Cricetulus griseus H671_4g13282, Glutaminyl-tRNA synthetase-like protein

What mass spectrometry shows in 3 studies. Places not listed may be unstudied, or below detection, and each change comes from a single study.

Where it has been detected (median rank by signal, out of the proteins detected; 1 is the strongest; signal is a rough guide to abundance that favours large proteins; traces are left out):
V79 cells | rank 390 of 2200 (1 study)
CHO cells | rank 300 of 1100 (1 study)

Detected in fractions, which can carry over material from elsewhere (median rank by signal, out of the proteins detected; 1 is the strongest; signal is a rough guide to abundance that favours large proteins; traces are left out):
CHO cells, subcellular fractions pooled | rank 650 of 4600 (1 study)